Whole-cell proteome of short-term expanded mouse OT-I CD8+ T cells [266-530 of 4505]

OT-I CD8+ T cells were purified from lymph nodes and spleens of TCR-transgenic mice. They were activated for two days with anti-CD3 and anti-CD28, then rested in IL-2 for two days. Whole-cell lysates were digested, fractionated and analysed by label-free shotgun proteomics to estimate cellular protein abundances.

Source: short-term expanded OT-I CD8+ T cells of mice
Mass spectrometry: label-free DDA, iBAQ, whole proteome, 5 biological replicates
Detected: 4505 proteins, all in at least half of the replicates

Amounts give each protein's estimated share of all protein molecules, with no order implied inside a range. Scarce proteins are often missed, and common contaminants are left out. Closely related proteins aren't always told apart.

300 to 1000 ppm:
3-ketoacyl-CoA thiolase, mitochondrial (Acaa2) [Q8BWT1]
Long-chain specific acyl-CoA dehydrogenase, mitochondrial (Acadl) [P51174]
Acetyl-CoA acetyltransferase, mitochondrial (Acat1) [Q8QZT1]
Aconitate hydratase, mitochondrial (Aco2) [Q99KI0]
Alpha-actinin-4 (Actn4) [P57780]
Actin-related protein 3 (Actr3) [Q99JY9]
Adenosylhomocysteinase (Ahcy) [P50247]
Aldo-keto reductase family 1 member B1 (Akr1b1) [P45376]
THO complex subunit 4 (Alyref/Alyref2) [O08583]
Acidic leucine-rich nuclear phosphoprotein 32 family member E (Anp32e) [P97822]
PRA1 family protein 3 (Arl6ip5) [Q8R5J9]
Actin-related protein 2/3 complex subunit 1B (Arpc1b) [Q9WV32]
Actin-related protein 2/3 complex subunit 2 (Arpc2) [Q9CVB6]
Actin-related protein 2/3 complex subunit 5 (Arpc5) [Q9CPW4]
Bifunctional purine biosynthesis protein ATIC (Atic) [Q9CWJ9]
ATP synthase F(1) complex subunit gamma, mitochondrial (Atp5f1c) [Q91VR2]
ATP synthase F(1) complex subunit delta, mitochondrial (Atp5f1d) [Q9D3D9]
ATP synthase F(1) complex subunit epsilon, mitochondrial (Atp5f1e) [P56382]
ATPase inhibitor, mitochondrial (Atp5if1) [O35143]
ATP synthase F(0) complex subunit k, mitochondrial (Atp5mk) [Q78IK2]
ATP synthase peripheral stalk subunit b, mitochondrial (Atp5pb) [Q9CQQ7]
ATP synthase protein 8 (Atp8) [Q7JD02]
B-cell receptor-associated protein 31 (Bcap31) [Q61335]
Calnexin (Canx) [P35564]
Adenylyl cyclase-associated protein 1 (Cap1) [P40124]
Macrophage-capping protein (Capg) [P24452]
Chromobox protein homolog 5 (Cbx5) [Q61686]
T-complex protein 1 subunit delta (Cct4) [P80315]
T-complex protein 1 subunit epsilon (Cct5) [P80316]
T-complex protein 1 subunit eta (Cct7) [P80313]
T-complex protein 1 subunit theta (Cct8) [P42932]
Hsp90 co-chaperone Cdc37 (Cdc37) [Q61081]
Cell division control protein 42 homolog (Cdc42) [P60766]
Cyclin-dependent kinase 1 (Cdk1) [P11440]
CUGBP Elav-like family member 2 (Celf2) [Q9Z0H4]
Clathrin light chain A (Clta) [O08585]
Cytosolic non-specific dipeptidase (Cndp2) [Q9D1A2]
Cytochrome c oxidase subunit 2 (COX2) [Q7JD03]
Cytochrome c oxidase subunit 5B, mitochondrial (Cox5b) [P19536]
Cysteine-rich protein 1 (Crip1) [P63254]
Citrate synthase, mitochondrial (Cs) [Q9CZU6]
Cytochrome b5 (Cyb5a) [P56395]
Cytochrome b5 type B (Cyb5b) [Q9CQX2]
Cytochrome c, somatic (Cycs) [P62897]
Drebrin-like protein (Dbnl) [Q62418]
Nucleolar RNA helicase 2 (Ddx21) [Q9JIK5]
ATP-dependent RNA helicase DDX3X (Ddx3x/D1Pas1) [Q62167]
Protein DEK (Dek) [Q7TNV0]
Dihydrofolate reductase (Dhfr) [P00375]
DnaJ homolog subfamily C member 9 (Dnajc9) [Q91WN1]
Dihydropyrimidinase-related protein 2 (Dpysl2) [O08553]
Deoxyuridine 5'-triphosphate nucleotidohydrolase (Dut) [Q9CQ43]
Elongation factor 1-beta (Eef1b) [O70251]
Eukaryotic translation initiation factor 1A, X-chromosomal (Eif1ax/Eif1a) [Q8BMJ3]
Eukaryotic translation initiation factor 2 subunit 1 (Eif2s1) [Q6ZWX6]
Eukaryotic translation initiation factor 2 subunit 3, X-linked (Eif2s3x) [Q9Z0N1]
Eukaryotic translation initiation factor 3 subunit A (Eif3a) [P23116]
Eukaryotic initiation factor 4A-III (Eif4a3) [Q91VC3]
Eukaryotic translation initiation factor 4H (Eif4h) [Q9WUK2]
Extended synaptotagmin-1 (Esyt1) [Q3U7R1]
Electron transfer flavoprotein subunit beta (Etfb) [Q9DCW4]
Ena/VASP-like protein (Evl) [P70429]
RNA-binding protein EWS (Ewsr1) [Q61545]
Ezrin (Ezr) [P26040]
Fatty acid-binding protein 5 (Fabp5) [Q05816]
Peptidyl-prolyl cis-trans isomerase FKBP1A (Fkbp1a) [P26883]
Ras GTPase-activating protein-binding protein 1 (G3bp1) [P97855]
Rab GDP dissociation inhibitor beta (Gdi2) [Q61598]
Golgi-associated plant pathogenesis-related protein 1 (Glipr2) [Q9CYL5]
Glutamate dehydrogenase 1, mitochondrial (Glud1) [P26443]
Guanine nucleotide-binding protein G(i) subunit alpha-2 (Gnai2) [P08752]
Guanine nucleotide-binding protein G(I)/G(S)/G(T) subunit beta-2 (Gnb2) [P62880]
Aspartate aminotransferase, mitochondrial (Got2) [P05202]
GRB2-related adaptor protein 2 (Grap2) [O89100]
H-2 class I histocompatibility antigen, K-B alpha chain (H2-K1) [P01901]
Trifunctional enzyme subunit alpha, mitochondrial (Hadha) [Q8BMS1]
HAUS augmin-like complex subunit 4 (Haus4) [Q8BFT2]
Histone deacetylase 1 (Hdac1) [O09106]
Hepatoma-derived growth factor (Hdgf) [P51859]
Adenosine 5'-monophosphoramidase HINT1 (Hint1) [P70349]
Heterogeneous nuclear ribonucleoprotein A0 (Hnrnpa0) [Q9CX86]
Heterogeneous nuclear ribonucleoprotein H (Hnrnph1) [O35737]
Heterochromatin protein 1-binding protein 3 (Hp1bp3) [Q3TEA8]
Hypoxanthine-guanine phosphoribosyltransferase (Hprt1) [P00493]
Isocitrate dehydrogenase [NAD] subunit alpha, mitochondrial (Idh3a) [Q9D6R2]
GTP-binding protein (Ifi47) [Q61635]
Immunity-related GTPase family M protein 3 (Igtp) [Q9DCE9]
Inosine-5'-monophosphate dehydrogenase 2 (Impdh2) [P24547]
Lysine--tRNA ligase (Kars1) [Q99MN1]
KH domain-containing, RNA-binding, signal transduction-associated protein 1 (Khdrbs1) [Q60749]
Far upstream element-binding protein 2 (Khsrp) [Q3U0V1]
Importin subunit beta-1 (Kpnb1) [P70168]
LIM and SH3 domain protein 1 (Lasp1) [Q61792]
Delta(14)-sterol reductase LBR (Lbr) [Q3U9G9]
Galectin-3 (Lgals3) [P16110]
LIM domain-containing protein 2 (Limd2) [Q8BGB5]
Leucine-rich repeat-containing protein 59 (Lrrc59) [Q922Q8]
U6 snRNA-associated Sm-like protein LSm4 (Lsm4) [Q9QXA5]
Microtubule-associated protein RP/EB family member 1 (Mapre1) [Q61166]
Muscleblind-like protein 1 (Mbnl1) [Q9JKP5]
DNA replication licensing factor MCM2 (Mcm2) [P97310]
DNA replication licensing factor MCM3 (Mcm3) [P25206]
DNA replication licensing factor MCM4 (Mcm4) [P49717]
DNA replication licensing factor MCM5 (Mcm5) [P49718]
DNA replication licensing factor MCM7 (Mcm7) [Q61881]
Proliferation marker protein Ki-67 (Mki67) [E9PVX6]
Large ribosomal subunit protein bL12m (Mrpl12) [Q9DB15]
Chandra protein (Ms4a4b) [Q9ES61]
Myb-binding protein 1A (Mybbp1a) [Q7TPV4]
Nucleosome assembly protein 1-like 4 (Nap1l4) [Q78ZA7]
Ubiquitin-like protein NEDD8 (Nedd8) [P29595]
Na(+)/H(+) exchange regulatory cofactor NHE-RF1 (Nherf1) [P70441]
Nucleolar protein 56 (Nop56) [Q9D6Z1]
Nucleolar protein 58 (Nop58) [Q6DFW4]
Nucleoplasmin-3 (Npm3) [Q9CPP0]
Nuclear ubiquitous casein and cyclin-dependent kinase substrate 1 (Nucks1) [Q80XU3]
Osteoclast-stimulating factor 1 (Ostf1) [Q62422]
Protein disulfide-isomerase (P4hb) [P09103]
Serine/threonine-protein kinase PAK 2 (Pak2) [Q8CIN4]
28 kDa heat- and acid-stable phosphoprotein (Pdap1) [Q3UHX2]
Protein disulfide-isomerase A6 (Pdia6) [Q922R8]
PDZ and LIM domain protein 1 (Pdlim1) [O70400]
ATP-dependent 6-phosphofructokinase, platelet type (Pfkp) [Q9WUA3]
6-phosphogluconate dehydrogenase, decarboxylating (Pgd) [Q9DCD0]
inorganic diphosphatase (Ppa1) [Q8BTY3]
Serine/threonine-protein phosphatase 2A 65 kDa regulatory subunit A alpha isoform (Ppp2r1a) [Q76MZ3]
Phosphoserine aminotransferase (Psat1) [Q99K85]
Proteasome subunit alpha type-1 (Psma1) [Q9R1P4]
Proteasome subunit alpha type-2 (Psma2) [P49722]
Proteasome subunit alpha type-3 (Psma3) [O70435]
Proteasome subunit alpha type-4 (Psma4) [Q9R1P0]
Proteasome subunit alpha type-5 (Psma5) [Q9Z2U1]
Proteasome subunit beta type-1 (Psmb1) [O09061]
Proteasome subunit beta type-10 (Psmb10) [O35955]
26S proteasome regulatory subunit 7 (Psmc2) [P46471]
26S proteasome regulatory subunit 6A (Psmc3) [Q3U8Y7]
26S proteasome regulatory subunit 10B (Psmc6) [P62334]
26S proteasome non-ATPase regulatory subunit 11 (Psmd11) [Q8BG32]
Tyrosine-protein phosphatase non-receptor type 6 (Ptpn6) [P29351]
Receptor-type tyrosine-protein phosphatase C (Ptprc) [P06800]
Ras-related protein Rab-1B (Rab1b) [Q9D1G1]
Ras-related protein Rab-7a (Rab7a) [P51150]
RNA-binding protein Raly (Raly) [Q64012]
Ras-related protein Rap-1b (Rap1b) [Q99JI6]
Histone-binding protein RBBP4 (Rbbp4) [Q60972]
RNA-binding protein 14 (Rbm14) [Q8C2Q3]
RNA binding motif protein, X-linked-like-1 (Rbmxl1) [Q91VM5]
Protein RCC2 (Rcc2) [Q8BK67]
Transforming protein RhoA (Rhoa) [Q9QUI0]
Small ribosomal subunit protein eS27-like (Rps27l) [Q6ZWY3]
Ribosomal L1 domain-containing protein 1 (Rsl1d1) [Q8BVY0]
RuvB-like 1 (Ruvbl1) [P60122]
RuvB-like 2 (Ruvbl2) [Q9WTM5]
Protein S100-A10 (S100a10) [P08207]
Deoxynucleoside triphosphate triphosphohydrolase SAMHD1 (Samhd1) [Q60710]
SAP domain-containing ribonucleoprotein (Sarnp) [Q9D1J3]
Sterol carrier protein 2 (Scp2) [P32020]
Succinate dehydrogenase [ubiquinone] iron-sulfur subunit, mitochondrial (Sdhb) [Q9CQA3]
Protein transport protein Sec61 subunit beta (Sec61b) [Q9CQS8]
Septin-1 (Septin1) [P42209]
Septin-11 (Septin11) [Q8C1B7]
Zinc transporter ZIP10 (Slc39a10) [Q6P5F6]
U1 small nuclear ribonucleoprotein 70 kDa (Snrnp70) [Q62376]
U2 small nuclear ribonucleoprotein A' (Snrpa1) [P57784]
Small nuclear ribonucleoprotein Sm D3 (Snrpd3) [P62320]
Small nuclear ribonucleoprotein E (Snrpe) [P62305]
Small nuclear ribonucleoprotein F (Snrpf) [P62307]
Small nuclear ribonucleoprotein G (Snrpg) [P62309]
NHP2-like protein 1 (Snu13) [Q9D0T1]
Leukosialin (Spn) [P15702]
Serine/arginine-rich splicing factor 6 (Srsf6) [Q3TWW8]
Lupus La protein homolog (Ssb) [P32067]
Stress-induced-phosphoprotein 1 (Stip1) [Q60864]
Heterogeneous nuclear ribonucleoprotein Q (Syncrip) [Q7TMK9]
Tapasin (Tapbp) [Q9R233]
TAR DNA-binding protein 43 (Tardbp) [Q921F2]
Tubulin-specific chaperone A (Tbca) [P48428]
Transmembrane emp24 domain-containing protein 10 (Tmed10) [Q9D1D4]
Transmembrane emp24 domain-containing protein 9 (Tmed9) [Q99KF1]
DNA topoisomerase 2-alpha (Top2a) [Q01320]
Tropomyosin alpha-4 chain (Tpm4) [Q6IRU2]
Transcription intermediary factor 1-beta (Trim28) [Q62318]
Elongation factor Tu, mitochondrial (Tufm) [Q8BFR5]
Ubiquitin-like modifier-activating enzyme 1 (Uba1) [Q02053]
Ubiquitin-conjugating enzyme E2 D3 (Ube2d3) [P61079]
Ubiquitin-conjugating enzyme E2 L3 (Ube2l3) [P68037]
Ubiquitin-conjugating enzyme E2 N (Ube2n) [P61089]
Cytochrome b-c1 complex subunit 7 (Uqcrb) [Q9D855]
Cytochrome b-c1 complex subunit 1, mitochondrial (Uqcrc1) [Q9CZ13]
Cytochrome b-c1 complex subunit 2, mitochondrial (Uqcrc2) [Q9DB77]
Cytochrome b-c1 complex subunit 8 (Uqcrq) [Q9CQ69]
Vasodilator-stimulated phosphoprotein (Vasp) [P70460]
Non-selective voltage-gated ion channel VDAC2 (Vdac2) [Q60930]
WD repeat-containing protein 1 (Wdr1) [O88342]
14-3-3 protein beta/alpha (Ywhab) [Q9CQV8]

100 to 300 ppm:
ADP-ribosylation factor 1 (Arf1/Arf3/Arf2) [P84078]
cAMP-regulated phosphoprotein 19 (Arpp19) [P56212]
Copper transport protein ATOX1 (Atox1) [O08997]
Sodium/potassium-transporting ATPase subunit alpha-1 (Atp1a1) [Q8VDN2]
Mitotic checkpoint protein BUB3 (Bub3) [Q9WVA3]
Complement component 1 Q subcomponent-binding protein, mitochondrial (C1qbp) [O35658]
Caprin-1 (Caprin1) [Q60865]
Charged multivesicular body protein 4b (Chmp4b) [Q9D8B3]
Clathrin heavy chain 1 (Cltc) [Q68FD5]
Calponin-2 (Cnn2) [Q08093]
Coatomer subunit zeta-1 (Copz1) [P61924]
Cytochrome c oxidase subunit 5A, mitochondrial (Cox5a) [P12787]
Cystatin-B (Cstb) [Q62426]
Aspartate--tRNA ligase, cytoplasmic (Dars1) [Q922B2]
ATP-dependent RNA helicase A (Dhx9) [O70133]
3-beta-hydroxysteroid-Delta(8),Delta(7)-isomerase (Ebp) [P70245]
Eukaryotic translation initiation factor 3 subunit F (Eif3f) [Q9DCH4]
Eukaryotic translation initiation factor 6 (Eif6) [O55135]
Electron transfer flavoprotein subunit alpha, mitochondrial (Etfa) [Q99LC5]
Flap endonuclease 1 (Fen1) [P39749]
Galactokinase (Galk1) [Q9R0N0]
GTPase, IMAP family member 7 (Gimap7) [Q8R379]
Ganglioside GM2 activator (Gm2a) [Q60648]
GrpE protein homolog 1, mitochondrial (Grpel1) [Q99LP6]
Heat shock 70 kDa protein 4 (Hspa4) [Q61316]
Alpha-ketoglutarate dehydrogenase component 4 (Kgd4) [Q9CQX8]
Proto-oncogene tyrosine-protein kinase LCK (Lck) [P06240]
DNA ligase 1 (Lig1) [P37913]
U6 snRNA-associated Sm-like protein LSm6 (Lsm6) [P62313]
Putative RNA-binding protein Luc7-like 2 (Luc7l2) [Q7TNC4]
Matrin-3 (Matr3) [Q8K310]
DNA replication licensing factor MCM6 (Mcm6) [P97311]
C-1-tetrahydrofolate synthase, cytoplasmic (Mthfd1) [Q922D8]
Nuclear autoantigenic sperm protein (Nasp) [Q99MD9]
Nucleoside diphosphate kinase A (Nme1) [P15532]
H/ACA ribonucleoprotein complex subunit 3 (Nop10) [Q9CQS2]
5'(3')-deoxyribonucleotidase, cytosolic type (Nt5c) [Q9JM14]
Bifunctional phosphoribosylaminoimidazole carboxylase/phosphoribosylaminoimidazole succinocarboxamide synthetase (Paics) [Q9DCL9]
PEST proteolytic signal-containing nuclear protein (Pcnp) [Q6P8I4]
Programmed cell death protein 5 (Pdcd5) [P56812]
Protein disulfide-isomerase A4 (Pdia4) [P08003]
Peptidyl-prolyl cis-trans isomerase D (Ppid) [Q9CR16]
Peroxiredoxin-2 (Prdx2) [Q61171]
Peroxiredoxin-5, mitochondrial (Prdx5) [P99029]
Proteasome subunit beta type-2 (Psmb2) [Q9R1P3]
Proteasome subunit beta type-3 (Psmb3) [Q9R1P1]
Proteasome subunit beta type-8 (Psmb8) [P28063]
26S proteasome regulatory subunit 4 (Psmc1) [P62192]
26S proteasome non-ATPase regulatory subunit 14 (Psmd14) [O35593]
26S proteasome non-ATPase regulatory subunit 2 (Psmd2) [Q8VDM4]
26S proteasome non-ATPase regulatory subunit 7 (Psmd7) [P26516]
Ras-related protein Rab-11B (Rab11b/Rab11a) [P46638]
Ras-related protein Rab-14 (Rab14) [Q91V41]
RNA-binding protein 8A (Rbm8a) [Q9CWZ3]
Rho-related GTP-binding protein RhoG (Rhog) [P84096]
RNA-splicing ligase RtcB homolog (Rtcb) [Q99LF4]
Protein S100-A11 (S100a11) [P50543]
Succinate dehydrogenase [ubiquinone] flavoprotein subunit, mitochondrial (Sdha) [Q8K2B3]
Septin-7 (Septin7) [O55131]
Sideroflexin-1 (Sfxn1) [Q99JR1]
Small acidic protein (Smap) [Q9R0P4]
Signal peptidase complex subunit 2 (Spcs2) [Q9CYN2]
Serine/arginine-rich splicing factor 5 (Srsf5) [O35326]
Translocon-associated protein subunit delta (Ssr4) [Q62186]
FACT complex subunit SSRP1 (Ssrp1) [Q08943]
Talin-1 (Tln1) [P26039]
Tropomodulin-3 (Tmod3) [Q9JHJ0]
Ubiquitin-conjugating enzyme E2 K (Ube2k) [P61087]
Uridine 5'-monophosphate synthase (Umps) [P13439]
Valine--tRNA ligase (Vars1) [Q9Z1Q9]